ifi35, interferon-induced protein 35, Danio rerio

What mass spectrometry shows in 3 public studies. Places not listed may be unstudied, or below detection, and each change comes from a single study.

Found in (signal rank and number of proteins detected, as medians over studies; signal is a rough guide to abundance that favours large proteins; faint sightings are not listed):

atrium [rank 2600 of 5300 (1 study)]
ventricle [rank 2600 of 5000 (1 study)]
liver [rank 3400 of 5200 (1 study)]
sperm [rank 3300 of 4700 (1 study)]